## Effect of inducing ERG on the secretome of mouse prostate organoids

Mouse prostate organoids carrying a doxycycline-inducible ERG vector were grown with doxycycline to switch on ERG, or left untreated. ERG is an ETS transcription factor, and its activation through the TMPRSS2-ERG fusion is one of the most frequent events in human prostate cancer. Newly synthesized secreted proteins were labelled with azidohomoalanine and captured from the conditioned medium by click chemistry.

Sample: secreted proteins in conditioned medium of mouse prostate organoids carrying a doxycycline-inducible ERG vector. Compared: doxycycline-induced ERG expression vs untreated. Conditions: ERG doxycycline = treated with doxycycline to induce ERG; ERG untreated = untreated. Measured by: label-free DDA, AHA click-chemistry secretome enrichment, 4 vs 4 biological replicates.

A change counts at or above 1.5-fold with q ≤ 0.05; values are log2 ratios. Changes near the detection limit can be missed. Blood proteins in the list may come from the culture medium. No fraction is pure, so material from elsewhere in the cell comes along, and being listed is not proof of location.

Of 270 proteins tested, 20 were higher and 9 lower in “ERG doxycycline” than in “ERG untreated”.

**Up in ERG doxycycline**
Spink5 – Serine peptidase inhibitor, Kazal type 5 [Q148R4]: +8.3
Lcn2 – Neutrophil gelatinase-associated lipocalin [P11672]: +6.3
Sema7a – Semaphorin-7A [Q9QUR8]: +3.2
Stc2 – Stanniocalcin-2 [O88452]: +3.0
Wfdc18 – WAP four-disulfide core domain protein 18 [P62810]: +2.9
Tcn2 – Transcobalamin-2 [O88968]: +2.7
Pglyrp1 – Peptidoglycan recognition protein 1 [O88593]: +2.0
Npnt – Nephronectin [Q91V88]: +1.9
Gdf15 – Growth/differentiation factor 15 [Q9Z0J7]: +1.7
Thbs1 – Thrombospondin-1 [P35441]: +1.4
Pkm – Pyruvate kinase PKM [P52480]: +1.3
Cx3cl1 – Fractalkine [O35188]: +1.2
Plaur – Urokinase plasminogen activator surface receptor [P35456]: +1.1
Asah1 – Acid ceramidase [Q9WV54]: +1.1
Cp – Ceruloplasmin [Q61147]: +1.0
Ctsd – Cathepsin D [P18242]: +0.8
Ccn2 – CCN family member 2 [P29268]: +0.8

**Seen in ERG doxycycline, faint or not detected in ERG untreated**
Q3UST5 – UPF0764 protein C16orf89 homolog: 4/4 replicates
Spon2 – Spondin-2 [Q8BMS2]: 4/4 replicates
Col4a2 – Collagen alpha-2(IV) chain [P08122]: 4/4 replicates

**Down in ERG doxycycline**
Papln – Papilin [Q9EPX2]: -3.1
Wnt4 – Protein Wnt-4 [P22724]: -2.0
Adam8 – Disintegrin and metalloproteinase domain-containing protein 8 [Q05910]: -1.7
Mmp14 – Matrix metalloproteinase-14 [P53690]: -1.4
Pcolce – Procollagen C-endopeptidase enhancer 1 [Q61398]: -1.3
Vegfa – Vascular endothelial growth factor A, long form [Q00731]: -1.0
Cpe – Carboxypeptidase E [Q00493]: -0.9
Dag1 – Dystroglycan 1 [Q62165]: -0.8
Psapl1 – Proactivator polypeptide-like 1 [Q8C1C1]: -0.7

The strongest increases are in the protease inhibitor Spink5 (about 315-fold) and lipocalin-2 (about 79-fold), together with stanniocalcin-2, Wfdc18, semaphorin-7A and Gdf15. Wnt-4, papilin and Mmp14 decrease. Doxycycline given to wild-type organoids does not reproduce these shifts, so they are attributable to ERG rather than to the drug; the intracellular enzyme Pkm among the increases may reflect cell leakage.